# I79_003032, Caprin-1, Cricetulus griseus

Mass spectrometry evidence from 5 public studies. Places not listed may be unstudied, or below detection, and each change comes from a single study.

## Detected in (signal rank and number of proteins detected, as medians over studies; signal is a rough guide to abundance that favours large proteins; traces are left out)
CHO-K1GS cells — rank 440 of 4700 (1 study)
CHO-K1 cells — rank 500 of 4400 (3 studies, 360 to 520)
V79 cells — rank 500 of 2200 (1 study)

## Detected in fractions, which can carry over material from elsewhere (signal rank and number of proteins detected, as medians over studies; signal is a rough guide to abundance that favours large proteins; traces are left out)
CHO cells, subcellular fractions pooled — rank 420 of 4600 (1 study)